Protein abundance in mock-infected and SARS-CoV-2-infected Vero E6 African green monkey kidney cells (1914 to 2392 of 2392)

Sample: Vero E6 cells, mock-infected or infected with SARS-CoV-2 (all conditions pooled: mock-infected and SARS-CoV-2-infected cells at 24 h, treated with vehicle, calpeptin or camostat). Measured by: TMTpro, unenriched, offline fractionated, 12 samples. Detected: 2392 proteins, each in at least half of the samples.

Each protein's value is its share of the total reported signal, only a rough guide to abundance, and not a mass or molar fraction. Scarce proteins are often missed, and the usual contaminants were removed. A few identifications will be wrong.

* BCKDK, Protein-serine/threonine kinase [50 ppm]
* PCK2, Phosphoenolpyruvate carboxykinase 2, mitochondrial [50 ppm]
* PRORP, Mitochondrial ribonuclease P catalytic subunit [50 ppm]
* PSMB9, Proteasome subunit beta [49 ppm]
* DPYSL2, Dihydropyrimidinase like 2 [49 ppm]
* PSMA6, Proteasome subunit alpha type [49 ppm]
* EIF3J, Eukaryotic translation initiation factor 3 subunit J [49 ppm]
* TELO2, Telomere maintenance 2 [49 ppm]
* GTF3C1, General transcription factor IIIC subunit 1 [49 ppm]
* PDXP, Pyridoxal phosphatase [49 ppm]
* SERPINB9, Serpin family B member 9 [49 ppm]
* EFNB1, Ephrin B1 [49 ppm]
* NME3, Nucleoside diphosphate kinase [49 ppm]
* ERO1A, Endoplasmic reticulum oxidoreductase 1 alpha [49 ppm]
* SLC7A5, Solute carrier family 7 member 5 [49 ppm]
* AMPD2, AMP deaminase [49 ppm]
* A0A0D9QXT3, Fibronectin type-III domain-containing protein [49 ppm]
* COPG2, Coatomer subunit gamma [49 ppm]
* POP1, POP1 homolog, ribonuclease P/MRP subunit [48 ppm]
* MYO9B, Myosin IXB [48 ppm]
* POGLUT3, Protein O-glucosyltransferase 3 [48 ppm]
* PPP5C, Serine/threonine-protein phosphatase [48 ppm]
* CTNNBL1, DUF1716 domain-containing protein [48 ppm]
* SFXN1, Sidoreflexin [48 ppm]
* CHP1, Calcineurin like EF-hand protein 1 [48 ppm]
* DNASE1L1, Deoxyribonuclease [48 ppm]
* EPM2AIP1, EPM2A interacting protein 1 [47 ppm]
* PYGB, Alpha-1,4 glucan phosphorylase [47 ppm]
* RNF214, Ring finger protein 214 [47 ppm]
* TRNT1, tRNA nucleotidyl transferase 1 [47 ppm]
* SMAD3, Mothers against decapentaplegic homolog [47 ppm]
* THUMPD3, THUMP domain containing 3 [47 ppm]
* AP3M1, AP-3 complex subunit mu-1 [47 ppm]
* DPP7, Dipeptidyl peptidase 7 [47 ppm]
* SH3BGRL3, SH3 domain-binding glutamic acid-rich-like protein [47 ppm]
* PBLD, Phenazine biosynthesis like protein domain containing [47 ppm]
* CDC23, Cell division cycle 23 [47 ppm]
* ARFGEF1, ADP ribosylation factor guanine nucleotide exchange factor 1 [47 ppm]
* XPC, XPC complex subunit, DNA damage recognition and repair factor [46 ppm]
* ALDH1B1, Aldehyde dehydrogenase 1 family member B1 [46 ppm]
* NAGK, N-acetylglucosamine kinase [46 ppm]
* A0A0D9SBS4, Small ribosomal subunit protein mS40 [46 ppm]
* ALG2, ALG2 alpha-1,3/1,6-mannosyltransferase [46 ppm]
* THOC1, THO complex 1 [46 ppm]
* DIAPH1, Diaphanous related formin 1 [46 ppm]
* CEMIP, Cell migration inducing hyaluronidase 1 [46 ppm]
* OCRL, OCRL inositol polyphosphate-5-phosphatase [46 ppm]
* GIT1, GIT ArfGAP 1 [46 ppm]
* CSNK2B, Casein kinase II subunit beta [46 ppm]
* ADAM9, ADAM metallopeptidase domain 9 [46 ppm]
* RBM27, RNA-binding protein 27 [46 ppm]
* EXOC6B, Exocyst complex component [46 ppm]
* CAB39, Calcium binding protein 39 [46 ppm]
* IRF2BP2, Interferon regulatory factor 2 binding protein 2 [46 ppm]
* DALRD3, DALR anticodon binding domain containing 3 [45 ppm]
* HERC4, HECT and RLD domain containing E3 ubiquitin protein ligase 4 [45 ppm]
* GNPDA2, Glucosamine-6-phosphate isomerase [45 ppm]
* GRHPR, Glyoxylate and hydroxypyruvate reductase [45 ppm]
* STX10, Syntaxin 10 [45 ppm]
* BAIAP2, BAI1 associated protein 2 [45 ppm]
* FKBP9, Peptidylprolyl isomerase [45 ppm]
* LAMP1, Lysosomal associated membrane protein 1 [45 ppm]
* A0A0D9RNR6, Protein kinase domain-containing protein [45 ppm]
* MRPS12, Mitochondrial ribosomal protein S12 [45 ppm]
* PARVA, Parvin alpha [44 ppm]
* ANKRD17, ANK_REP_REGION domain-containing protein [44 ppm]
* TRIP6, Thyroid hormone receptor interactor 6 [44 ppm]
* SVIL, HP domain-containing protein [44 ppm]
* NDUFAF3, NADH:ubiquinone oxidoreductase complex assembly factor 3 [44 ppm]
* STRN, Striatin [44 ppm]
* STT3B, STT3 oligosaccharyltransferase complex catalytic subunit B [44 ppm]
* GNE, Glucosamine (UDP-N-acetyl)-2-epimerase/N-acetylmannosamine kinase [44 ppm]
* RBM26, RNA binding motif protein 26 [44 ppm]
* A0A0D9S8E0, Aldo_ket_red domain-containing protein [44 ppm]
* UBA3, Ubiquitin like modifier activating enzyme 3 [44 ppm]
* DNAJA3, DnaJ heat shock protein family (Hsp40) member A3 [43 ppm]
* FAM91A1, Family with sequence similarity 91 member A1 [43 ppm]
* CARS2, Cysteinyl-tRNA synthetase 2, mitochondrial [43 ppm]
* CTH, Cystathionine gamma-lyase [43 ppm]
* POLA1, DNA polymerase [43 ppm]
* AK1, Adenylate kinase isoenzyme 1 [43 ppm]
* PTER, Phosphotriesterase related [43 ppm]
* CIT, Citron Rho-interacting kinase [43 ppm]
* EXOC2, Exocyst complex component 2 [43 ppm]
* EPN1, Epsin 1 [43 ppm]
* SRSF4, Serine and arginine rich splicing factor 4 [43 ppm]
* FARP2, FERM, ARH/RhoGEF and pleckstrin domain protein 2 [43 ppm]
* BIRC6, Baculoviral IAP repeat containing 6 [43 ppm]
* LANCL1, LanC like 1 [43 ppm]
* BNIP1, BCL2 interacting protein 1 [42 ppm]
* MAGED2, MAGE family member D2 [42 ppm]
* ERAL1, Era like 12S mitochondrial rRNA chaperone 1 [42 ppm]
* TKFC, Triokinase and FMN cyclase [42 ppm]
* NR2C2AP, Nuclear receptor 2C2 associated protein [42 ppm]
* CSTF2, Cleavage stimulation factor subunit 2 [42 ppm]
* DPYD, Dihydropyrimidine dehydrogenase [42 ppm]
* XPO4, Exportin 4 [42 ppm]
* KYAT3, Kynurenine aminotransferase 3 [42 ppm]
* UBE2M, Ubiquitin conjugating enzyme E2 M [42 ppm]
* CHID1, Chitinase domain containing 1 [41 ppm]
* CNPY2, Canopy FGF signaling regulator 2 [41 ppm]
* SCAMP2, Secretory carrier membrane protein 2 [41 ppm]
* HOGA1, 4-hydroxy-2-oxoglutarate aldolase 1 [41 ppm]
* LAMTOR1, Late endosomal/lysosomal adaptor, MAPK and MTOR activator 1 [41 ppm]
* STBD1, Starch binding domain 1 [41 ppm]
* UBE2K, Ubiquitin conjugating enzyme E2 K [41 ppm]
* DYNC1I2, Dynein cytoplasmic 1 intermediate chain 2 [41 ppm]
* UHRF1, Ubiquitin like with PHD and ring finger domains 1 [41 ppm]
* ZFPL1, Zinc finger protein like 1 [41 ppm]
* A0A0D9SB34, Thioredoxin domain-containing protein [41 ppm]
* ASAH1, N-acylsphingosine amidohydrolase 1 [41 ppm]
* EIF1, Eukaryotic translation initiation factor 1 [40 ppm]
* TBL2, Transducin beta like 2 [40 ppm]
* RASSF2, Ras association domain family member 2 [40 ppm]
* CAV1, Caveolin [40 ppm]
* CUTA, CutA divalent cation tolerance homolog [40 ppm]
* VGF, VGF nerve growth factor inducible [40 ppm]
* RFC3, Replication factor C subunit 3 [40 ppm]
* PAPSS1, 3-phosphoadenosine 5-phosphosulfate synthase 1 [40 ppm]
* DENND4C, DENN domain containing 4C [40 ppm]
* PAWR, Pro-apoptotic WT1 regulator [40 ppm]
* COPZ1, Coatomer subunit zeta [39 ppm]
* TEX10, Testis expressed 10 [39 ppm]
* TRRAP, Transformation/transcription domain associated protein [39 ppm]
* DDX41, DEAD-box helicase 41 [39 ppm]
* BTAF1, B-TFIID TATA-box binding protein associated factor 1 [39 ppm]
* GLB1, Beta-galactosidase [39 ppm]
* SH2D4A, SH2 domain containing 4A [39 ppm]
* A0A0D9RX77, Phosducin domain-containing protein [39 ppm]
* PPP2R1A, Protein phosphatase 2 scaffold subunit Aalpha [39 ppm]
* SEC61G, SEC61 translocon gamma subunit [39 ppm]
* ABCF2, ATP-binding cassette sub-family F member 2 [39 ppm]
* LZIC, Leucine zipper and CTNNBIP1 domain containing [38 ppm]
* RAB10, RAB10, member RAS oncogene family [38 ppm]
* DHX36, DEAH-box helicase 36 [38 ppm]
* SRI, Sorcin [38 ppm]
* PRKAR1A, Protein kinase cAMP-dependent type I regulatory subunit alpha [38 ppm]
* LLGL1, LLGL scribble cell polarity complex component 1 [38 ppm]
* AP1M1, AP-1 complex subunit mu-1 [38 ppm]
* A0A0D9R8V2, Chitobiosyldiphosphodolichol beta-mannosyltransferase [38 ppm]
* SEC61B, Protein transport protein Sec61 subunit beta [38 ppm]
* BAZ1A, Bromodomain adjacent to zinc finger domain 1A [38 ppm]
* CNN3, Calponin 3 [38 ppm]
* ASPH, Aspartate beta-hydroxylase [38 ppm]
* PPP1R14B, Protein phosphatase 1 regulatory inhibitor subunit 14B [38 ppm]
* NCKAP1, NCK associated protein 1 [37 ppm]
* NIPSNAP1, Nipsnap homolog 1 [37 ppm]
* NCOR2, Nuclear receptor corepressor 2 [37 ppm]
* DLG5, Discs large MAGUK scaffold protein 5 [37 ppm]
* EIF2B5, Eukaryotic translation initiation factor 2B subunit epsilon [37 ppm]
* NIFK, Nucleolar protein interacting with the FHA domain of MKI67 [37 ppm]
* LRRC15, Leucine rich repeat containing 15 [36 ppm]
* HIP1, Huntingtin interacting protein 1 [36 ppm]
* IQGAP3, IQ motif containing GTPase activating protein 3 [36 ppm]
* PAFAH1B2, Platelet activating factor acetylhydrolase 1b catalytic subunit 2 [36 ppm]
* NPM3, Nucleophosmin/nucleoplasmin 3 [36 ppm]
* DCUN1D1, DCN1-like protein [36 ppm]
* MAVS, Mitochondrial antiviral signaling protein [36 ppm]
* TRAPPC5, Trafficking protein particle complex subunit 5 [36 ppm]
* LACTB, Lactamase beta [36 ppm]
* CENPF, Centromere protein F [36 ppm]
* UBR5, Ubiquitin protein ligase E3 component n-recognin 5 [36 ppm]
* DLGAP5, DLG associated protein 5 [36 ppm]
* AIP, Peptidylprolyl isomerase [35 ppm]
* INTS11, Integrator complex subunit 11 [35 ppm]
* MRPL38, Mitochondrial ribosomal protein L38 [35 ppm]
* MRPL4, Mitochondrial ribosomal protein L4 [35 ppm]
* TBL3, Transducin beta like 3 [35 ppm]
* ABR, ABR activator of RhoGEF and GTPase [35 ppm]
* COII, Cytochrome c oxidase subunit 2 [35 ppm]
* ZC3H14, Zinc finger CCCH-type containing 14 [35 ppm]
* USP11, Ubiquitin carboxyl-terminal hydrolase [35 ppm]
* GPHN, Molybdopterin molybdenumtransferase [35 ppm]
* GALNT7, Polypeptide N-acetylgalactosaminyltransferase [35 ppm]
* TUBGCP3, Gamma-tubulin complex component [35 ppm]
* RIN1, Ras and Rab interactor 1 [35 ppm]
* GTF2F2, General transcription factor IIF subunit 2 [35 ppm]
* GNAS, Guanine nucleotide-binding protein G(s) subunit alpha [35 ppm]
* NEDD4, E3 ubiquitin-protein ligase [35 ppm]
* DHX57, DExH-box helicase 57 [35 ppm]
* SNIP1, Smad nuclear interacting protein 1 [34 ppm]
* LUC7L3, LUC7 like 3 pre-mRNA splicing factor [34 ppm]
* PHIP, Pleckstrin homology domain interacting protein [34 ppm]
* GOLGA4, Golgin A4 [34 ppm]
* CDK5RAP3, CDK5 regulatory subunit associated protein 3 [34 ppm]
* SBDS, SBDS ribosome maturation factor [34 ppm]
* NDUFAF1, NADH:ubiquinone oxidoreductase complex assembly factor 1 [34 ppm]
* PLOD1, Procollagen-lysine,2-oxoglutarate 5-dioxygenase 1 [34 ppm]
* PREB, Prolactin regulatory element binding [34 ppm]
* JUNB, JunB proto-oncogene, AP-1 transcription factor subunit [34 ppm]
* ARHGAP29, Rho GTPase activating protein 29 [34 ppm]
* FLAD1, FAD synthase [34 ppm]
* PPP3CA, Serine/threonine-protein phosphatase [34 ppm]
* ZC3H15, Zinc finger CCCH-type containing 15 [34 ppm]
* SF3B4, Splicing factor 3b subunit 4 [33 ppm]
* PTPN14, Tyrosine-protein phosphatase non-receptor type [33 ppm]
* EIF4E2, Eukaryotic translation initiation factor 4E family member 2 [33 ppm]
* SART1, Spliceosome associated factor 1, recruiter of U4/U6.U5 tri-snRNP [33 ppm]
* HABP4, Hyaluronan binding protein 4 [33 ppm]
* RPL22L1, Ribosomal protein L22 like 1 [33 ppm]
* ACBD6, Acyl-CoA binding domain containing 6 [33 ppm]
* MYO18A, Myosin XVIIIA [33 ppm]
* EMC4, ER membrane protein complex subunit 4 [33 ppm]
* PEG10, Paternally expressed 10 [33 ppm]
* RAB8A, RAB8A, member RAS oncogene family [32 ppm]
* TMEM30A, Cell cycle control protein [32 ppm]
* LMO7, LIM domain 7 [32 ppm]
* P4HA2, Prolyl 4-hydroxylase subunit alpha 2 [32 ppm]
* PSMB8, Proteasome subunit beta [32 ppm]
* XRN1, 5-3 exoribonuclease 1 [32 ppm]
* ALDH1A2, Aldehyde dehydrogenase 1 family member A2 [32 ppm]
* MARK2, Non-specific serine/threonine protein kinase [32 ppm]
* USP39, Ubiquitin specific peptidase 39 [32 ppm]
* RBPMS, RNA binding protein, mRNA processing factor [32 ppm]
* SEC24B, SEC24 homolog B, COPII coat complex component [32 ppm]
* MPRIP, Myosin phosphatase Rho-interacting protein [32 ppm]
* LSM12, LSM12 homolog [32 ppm]
* PRPF39, Pre-mRNA processing factor 39 [32 ppm]
* JMJD6, Jumonji domain containing 6, arginine demethylase and lysine hydroxylase [32 ppm]
* PELP1, Proline, glutamate and leucine rich protein 1 [31 ppm]
* BDP1, B double prime 1, subunit of RNA polymerase III transcription initiation factor IIIB [31 ppm]
* SRSF3, Serine and arginine rich splicing factor 3 [31 ppm]
* MESD, Mesoderm development LRP chaperone [31 ppm]
* SLC2A1, Solute carrier family 2 member 1 [31 ppm]
* A0A0D9RGF3, Protein dpy-30 homolog [31 ppm]
* SFXN2, Sidoreflexin [31 ppm]
* HIP1R, Huntingtin interacting protein 1 related [31 ppm]
* WDR7, WD repeat domain 7 [31 ppm]
* RNF31, Ring finger protein 31 [31 ppm]
* CCDC124, Coiled-coil domain containing 124 [31 ppm]
* RAP2B, RAP2B, member of RAS oncogene family [31 ppm]
* TBC1D8B, TBC1 domain family member 8B [31 ppm]
* DDX28, DEAD-box helicase 28 [30 ppm]
* MACO1, Macoilin 1 [30 ppm]
* ITGA1, Integrin subunit alpha 1 [30 ppm]
* SEC11A, Signal peptidase complex catalytic subunit SEC11 [30 ppm]
* PTGFRN, Prostaglandin F2 receptor inhibitor [30 ppm]
* PSMB10, Proteasome subunit beta [30 ppm]
* DDX50, DExD-box helicase 50 [30 ppm]
* DDX20, DEAD-box helicase 20 [30 ppm]
* TIMM8B, Translocase of inner mitochondrial membrane 8 homolog B [30 ppm]
* CUL3, Cullin 3 [30 ppm]
* BTF3L4, Transcription factor BTF3 [29 ppm]
* KIF1A, Kinesin family member 1A [29 ppm]
* CAPG, Capping actin protein, gelsolin like [29 ppm]
* UTP6, UTP6 small subunit processome component [29 ppm]
* GTF3C4, General transcription factor IIIC subunit 4 [29 ppm]
* SENP3, ULP_PROTEASE domain-containing protein [29 ppm]
* ECE1, Endothelin converting enzyme 1 [29 ppm]
* THOC6, THO complex 6 [29 ppm]
* SEC61A1, SEC61 translocon alpha 1 subunit [29 ppm]
* FAM207A, Family with sequence similarity 207 member A [29 ppm]
* PFKFB2, 6-phosphofructo-2-kinase/fructose-2,6-biphosphatase 2 [28 ppm]
* NDUFB8, NADH dehydrogenase [ubiquinone] 1 beta subcomplex subunit 8, mitochondrial [28 ppm]
* SPG7, SPG7 matrix AAA peptidase subunit, paraplegin [28 ppm]
* GINS4, DNA replication complex GINS protein SLD5 [28 ppm]
* EEF1E1, GST C-terminal domain-containing protein [28 ppm]
* TRMT6, tRNA (adenine(58)-N(1))-methyltransferase non-catalytic subunit TRM6 [28 ppm]
* URB1, URB1 ribosome biogenesis homolog [28 ppm]
* KNOP1, Lysine rich nucleolar protein 1 [27 ppm]
* STRN4, Striatin 4 [27 ppm]
* OSBPL1A, Oxysterol-binding protein [27 ppm]
* RASSF8, Ras association domain family member 8 [27 ppm]
* FAM3A, Family with sequence similarity 3 member A [27 ppm]
* ADSS, Adenylosuccinate synthetase isozyme 2 [27 ppm]
* WDR12, Ribosome biogenesis protein WDR12 [27 ppm]
* UFL1, UFM1 specific ligase 1 [27 ppm]
* CLPB, ClpB homolog, mitochondrial AAA ATPase chaperonin [27 ppm]
* DNAJB1, DnaJ heat shock protein family (Hsp40) member B1 [27 ppm]
* PAFAH1B3, Platelet activating factor acetylhydrolase 1b catalytic subunit 3 [27 ppm]
* CUL2, Cullin 2 [27 ppm]
* SMARCD3, SWI/SNF related, matrix associated, actin dependent regulator of chromatin, subfamily d, member 3 [27 ppm]
* SNX4, Sorting nexin 4 [26 ppm]
* IDH3B, Isocitrate dehydrogenase [26 ppm]
* RAB5A, RAB5A, member RAS oncogene family [26 ppm]
* MTMR1, Myotubularin related protein 1 [26 ppm]
* HM13, Histocompatibility minor 13 [26 ppm]
* NF2, Neurofibromin 2 [26 ppm]
* RABAC1, PRA1 family protein [26 ppm]
* SHOC2, SHOC2 leucine rich repeat scaffold protein [26 ppm]
* PNPO, Pyridoxamine 5-phosphate oxidase [26 ppm]
* NUP160, Nucleoporin 160 [26 ppm]
* DDX47, DEAD-box helicase 47 [26 ppm]
* GNL1, G protein nucleolar 1 (putative) [26 ppm]
* PACS1, Phosphofurin acidic cluster sorting protein 1 [25 ppm]
* PARP4, Poly [ADP-ribose] polymerase [25 ppm]
* MRPL50, Mitochondrial ribosomal protein L50 [25 ppm]
* POLDIP2, DNA polymerase delta interacting protein 2 [25 ppm]
* CLP1, Polyribonucleotide 5-hydroxyl-kinase Clp1 [25 ppm]
* ARMCX3, Armadillo repeat containing X-linked 3 [25 ppm]
* NUB1, Negative regulator of ubiquitin like proteins 1 [25 ppm]
* TRAM1, Translocating chain-associated membrane protein [25 ppm]
* PNKP, Polynucleotide kinase 3-phosphatase [25 ppm]
* AKAP13, A-kinase anchoring protein 13 [25 ppm]
* INTS1, Integrator complex subunit 1 [25 ppm]
* EGFR, Receptor protein-tyrosine kinase [25 ppm]
* SUPT6H, Transcription elongation factor spt6 [25 ppm]
* SRSF11, Serine and arginine rich splicing factor 11 [25 ppm]
* MRI1, Methylthioribose-1-phosphate isomerase [24 ppm]
* NPC1, NPC intracellular cholesterol transporter 1 [24 ppm]
* CALU, Calumenin [24 ppm]
* B4GALT7, Beta-1,4-galactosyltransferase 7 [24 ppm]
* ZNF326, Zinc finger protein 326 [24 ppm]
* FHOD1, Formin homology 2 domain containing 1 [24 ppm]
* WDR77, WD repeat domain 77 [24 ppm]
* DHRS7, Dehydrogenase/reductase 7 [24 ppm]
* ANAPC1, Anaphase promoting complex subunit 1 [24 ppm]
* PCCB, Propionyl-CoA carboxylase subunit beta [24 ppm]
* ACAP2, ArfGAP with coiled-coil, ankyrin repeat and PH domains 2 [24 ppm]
* EML4, EMAP like 4 [24 ppm]
* CUL4B, Cullin 4B [23 ppm]
* HACD3, Very-long-chain (3R)-3-hydroxyacyl-CoA dehydratase [23 ppm]
* PSAP, Prosaposin [23 ppm]
* SUN2, Sad1 and UNC84 domain containing 2 [23 ppm]
* ABCC3, ATP binding cassette subfamily C member 3 [23 ppm]
* ELP3, Elongator complex protein 3 [23 ppm]
* TUBGCP2, Gamma-tubulin complex component [23 ppm]
* TPBG, Trophoblast glycoprotein [23 ppm]
* ABCB7, ATP binding cassette subfamily B member 7 [23 ppm]
* PSMB6, Proteasome subunit beta [23 ppm]
* GNA13, G protein subunit alpha 13 [23 ppm]
* MDP1, Magnesium dependent phosphatase 1 [23 ppm]
* SAMD4A, Sterile alpha motif domain containing 4A [23 ppm]
* SLAIN2, SLAIN motif family member 2 [23 ppm]
* TRPM4, Transient receptor potential cation channel subfamily M member 4 [22 ppm]
* EXOSC2, Exosome component 2 [22 ppm]
* ERAP1, Aminopeptidase [22 ppm]
* MPP5, Membrane palmitoylated protein 5 [22 ppm]
* ANK2, Ankyrin 2 [22 ppm]
* TOR1AIP2, Torsin 1A interacting protein 2 [22 ppm]
* METTL26, Methyltransferase like 26 [22 ppm]
* CXorf38, Chromosome X open reading frame 38 [22 ppm]
* SNX17, Sorting nexin 17 [22 ppm]
* SCIN, Scinderin [22 ppm]
* POLA2, DNA polymerase alpha subunit B [22 ppm]
* ZFR, Zinc finger RNA binding protein [22 ppm]
* STARD13, StAR related lipid transfer domain containing 13 [22 ppm]
* WASF2, WASP family member 2 [22 ppm]
* PIGK, GPI-anchor transamidase [22 ppm]
* MICAL1, Microtubule associated monooxygenase, calponin and LIM domain containing 1 [22 ppm]
* PDCD2, Programmed cell death 2 [21 ppm]
* THOC2, THO complex 2 [21 ppm]
* ACSF3, Acyl-CoA synthetase family member 3 [21 ppm]
* COASY, Coenzyme A synthase [21 ppm]
* DBR1, Debranching RNA lariats 1 [21 ppm]
* AKAP8, A-kinase anchoring protein 8 [21 ppm]
* P4HTM, Prolyl 4-hydroxylase, transmembrane [20 ppm]
* TIMMDC1, Translocase of inner mitochondrial membrane domain containing 1 [20 ppm]
* OTUB2, OTU deubiquitinase, ubiquitin aldehyde binding 2 [20 ppm]
* CETN2, Centrin 2 [20 ppm]
* PUS7, Pseudouridine synthase 7 [20 ppm]
* A0A0D9REC3, Ig-like domain-containing protein [20 ppm]
* GLMN, Glomulin, FKBP associated protein [20 ppm]
* SLC27A1, Solute carrier family 27 member 1 [20 ppm]
* NCEH1, Neutral cholesterol ester hydrolase 1 [20 ppm]
* HLCS, Holocarboxylase synthetase [20 ppm]
* IDH1, Isocitrate dehydrogenase [20 ppm]
* HSCB, HscB mitochondrial iron-sulfur cluster cochaperone [19 ppm]
* SRBD1, S1 RNA binding domain 1 [19 ppm]
* RRP1B, Ribosomal RNA processing 1B [19 ppm]
* OGFR, Opioid growth factor receptor [19 ppm]
* CRYAB, Crystallin alpha B [19 ppm]
* NELFB, Negative elongation factor complex member B [19 ppm]
* PFKL, ATP-dependent 6-phosphofructokinase [19 ppm]
* LARP4B, La ribonucleoprotein domain family member 4B [19 ppm]
* URB2, URB2 ribosome biogenesis homolog [19 ppm]
* CNN1, Calponin [19 ppm]
* SHARPIN, SHANK associated RH domain interactor [19 ppm]
* MCCC1, Methylcrotonoyl-CoA carboxylase 1 [19 ppm]
* RHEB, Ras homolog, mTORC1 binding [19 ppm]
* MOCS3, Adenylyltransferase and sulfurtransferase MOCS3 [19 ppm]
* COQ9, Ubiquinone biosynthesis protein [19 ppm]
* INSR, Tyrosine-protein kinase receptor [19 ppm]
* CCDC115, Coiled-coil domain containing 115 [19 ppm]
* SP100, SP100 nuclear antigen [19 ppm]
* GATAD2B, GATA zinc finger domain containing 2B [18 ppm]
* HDHD5, Haloacid dehalogenase like hydrolase domain containing 5 [18 ppm]
* USP47, Ubiquitin specific peptidase 47 [18 ppm]
* TBL1X, Transducin beta like 1 X-linked [18 ppm]
* MTMR12, Myotubularin related protein 12 [18 ppm]
* A0A0D9R8T8, Mago homolog B, exon junction complex subunit [18 ppm]
* DOCK1, Dedicator of cytokinesis 1 [18 ppm]
* ARID1B, AT-rich interaction domain 1B [18 ppm]
* RBMS2, RNA binding motif single stranded interacting protein 2 [18 ppm]
* A0A0D9RQC9, Protein kinase domain-containing protein [18 ppm]
* ZCCHC3, Zinc finger CCHC-type containing 3 [18 ppm]
* PUS3, Pseudouridine synthase 3 [18 ppm]
* FTO, FTO alpha-ketoglutarate dependent dioxygenase [18 ppm]
* CCDC88A, Coiled-coil domain containing 88A [18 ppm]
* APOE, Apolipoprotein E [17 ppm]
* ATXN2, Ataxin 2 [17 ppm]
* MAPK7, Mitogen-activated protein kinase [17 ppm]
* SCRN2, Secernin 2 [17 ppm]
* RAB1B, Uncharacterized protein [17 ppm]
* POLR2C, RNA polymerase II subunit C [17 ppm]
* PSMF1, Proteasome inhibitor subunit 1 [17 ppm]
* TIMM8A, Translocase of inner mitochondrial membrane 8A [17 ppm]
* HAUS6, HAUS augmin like complex subunit 6 [17 ppm]
* PMM2, Phosphomannomutase [17 ppm]
* CSPG4, Chondroitin sulfate proteoglycan 4 [16 ppm]
* OSBP, Oxysterol-binding protein [16 ppm]
* RBM15, RNA binding motif protein 15 [16 ppm]
* EXOC3, Exocyst complex component 3 [16 ppm]
* XPO6, Exportin 6 [16 ppm]
* PRPSAP1, Phosphoribosyl pyrophosphate synthetase associated protein 1 [16 ppm]
* TSFM, Elongation factor Ts, mitochondrial [16 ppm]
* DNTTIP2, Deoxynucleotidyltransferase terminal interacting protein 2 [16 ppm]
* UAP1, UDP-N-acetylglucosamine pyrophosphorylase 1 [15 ppm]
* PHF14, PHD finger protein 14 [15 ppm]
* HEATR1, HEAT repeat containing 1 [15 ppm]
* PI4KA, Phosphatidylinositol 4-kinase alpha [15 ppm]
* MOB3A, MOB kinase activator 3A [15 ppm]
* DHX29, ATP-dependent RNA helicase DHX29 [15 ppm]
* SEMA7A, Semaphorin 7A (John Milton Hagen blood group) [15 ppm]
* EP300, E1A binding protein p300 [15 ppm]
* EXOC8, Exocyst complex component 8 [15 ppm]
* FECH, Ferrochelatase [15 ppm]
* SEC16A, Protein transport protein sec16 [14 ppm]
* AAK1, AP2 associated kinase 1 [14 ppm]
* NCAPD3, Condensin-2 complex subunit D3 [14 ppm]
* UNC45A, Unc-45 myosin chaperone A [14 ppm]
* NCOR1, Nuclear receptor corepressor 1 [14 ppm]
* SYNPO, Synaptopodin [14 ppm]
* A0A0D9QUP3, Nudix hydrolase domain-containing protein [14 ppm]
* TFB1M, rRNA adenine N(6)-methyltransferase [13 ppm]
* SCAF11, SR-related CTD associated factor 11 [13 ppm]
* RAB3GAP2, RAB3 GTPase activating non-catalytic protein subunit 2 [13 ppm]
* SNRNP40, Small nuclear ribonucleoprotein U5 subunit 40 [13 ppm]
* A0A0D9R3G2, Reticulon [13 ppm]
* SAAL1, Serum amyloid A like 1 [12 ppm]
* SLMAP, Sarcolemma associated protein [12 ppm]
* KIF2A, Kinesin-like protein [12 ppm]
* A0A0D9RE60, CAP-ZIP_m domain-containing protein [11 ppm]
* CYB5B, Cytochrome b5 type B [11 ppm]
* TOX4, TOX high mobility group box family member 4 [11 ppm]
* SMG9, SMG9 nonsense mediated mRNA decay factor [11 ppm, seen in 11 of 12]
* UNC119B, Unc-119 lipid binding chaperone B [11 ppm]
* FBXO30, F-box protein 30 [11 ppm]
* PKN2, Protein kinase N2 [11 ppm]
* SRRM2, Serine/arginine repetitive matrix 2 [11 ppm]
* GNG12, Guanine nucleotide-binding protein subunit gamma [11 ppm, seen in 11 of 12]
* NLE1, Notchless homolog 1 [11 ppm]
* CRBN, Cereblon [11 ppm]
* UTP18, UTP18 small subunit processome component [10 ppm, seen in 11 of 12]
* ITGA5, Integrin subunit alpha 5 [9.8 ppm]
* IPO4, Importin 4 [9.8 ppm]
* RRP36, Ribosomal RNA processing 36 [9.5 ppm]
* CXXC1, CXXC finger protein 1 [9.2 ppm]
* CDC73, Cell division cycle 73 [9.2 ppm]
* FAM49B, Family with sequence similarity 49 member B [9.1 ppm]
* TOP2B, DNA topoisomerase 2 [9 ppm]
* CASP8, Caspase 8 [8.7 ppm]
* MAPK14, Mitogen-activated protein kinase [8.6 ppm]
* CLCN7, Chloride channel protein [8.5 ppm]
* RTL1, Retrotransposon Gag like 1 [8.5 ppm, seen in 11 of 12]
* MFN1, Mitofusin 1 [8.3 ppm]
* USP6NL, USP6 N-terminal like [8.2 ppm]
* NGLY1, N-glycanase 1 [8.1 ppm]
* ABHD16A, Abhydrolase domain containing 16A [8 ppm]
* KIF3A, Kinesin-like protein [7.9 ppm]
* PDE12, Phosphodiesterase 12 [7.8 ppm]
* VPS50, VPS50 subunit of EARP/GARPII complex [7.7 ppm, seen in 10 of 12]
* PLS1, Plastin 1 [7.7 ppm, seen in 9 of 12]
* SLC25A10, Mitochondrial dicarboxylate carrier [7.3 ppm, seen in 11 of 12]
* MICALL1, MICAL like 1 [7.3 ppm, seen in 11 of 12]
* QTRT2, Queuine tRNA-ribosyltransferase accessory subunit 2 [7.2 ppm]
* SNTB2, Syntrophin beta 2 [7 ppm]
* COL7A1, Collagen type VII alpha 1 chain [6.5 ppm, seen in 9 of 12]
* SLC25A22, Solute carrier family 25 member 22 [6.3 ppm, seen in 10 of 12]
* HIRIP3, HIRA interacting protein 3 [6.1 ppm, seen in 11 of 12]
* ATR, ATR serine/threonine kinase [5.6 ppm]
* A0A0D9R4H5, Collagen alpha-1(VI) chain [5.1 ppm, seen in 10 of 12]
* RASAL2, RAS protein activator like 2 [5.1 ppm, seen in 8 of 12]
* MRPL13, Mitochondrial ribosomal protein L13 [5 ppm, seen in 8 of 12]
* BAD, BCL2 associated agonist of cell death [4.8 ppm]
* ARL14EP, ADP ribosylation factor like GTPase 14 effector protein [4.5 ppm, seen in 10 of 12]
* LEMD3, LEM domain containing 3 [2.3 ppm, seen in 6 of 12]
* CLPTM1, CLPTM1 regulator of GABA type A receptor forward trafficking [2.2 ppm, seen in 6 of 12]
* NCSTN, Nicastrin [2.1 ppm, seen in 6 of 12]